# plxna2 (Plexin-A2), Danio rerio [A0A2R8QPJ6]

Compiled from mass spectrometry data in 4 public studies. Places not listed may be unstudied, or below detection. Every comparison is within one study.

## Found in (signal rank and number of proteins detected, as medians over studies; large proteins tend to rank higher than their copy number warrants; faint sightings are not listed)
• larval trunk | #1600 of 5700 (1 study)
• embryo | #4000 of 7700 (1 study)
• larva | #4000 of 6000 (1 study)

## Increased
• day 28 (late stationary phase) vs day 4 (early exponential phase) [zebrafish PAC2 embryonic cell line cultured cells]: 1.7x (n=3)
• day 18 (early stationary phase) vs day 7 (mid-exponential phase) [zebrafish PAC2 embryonic cell line cultured cells]: 1.6x (n=3)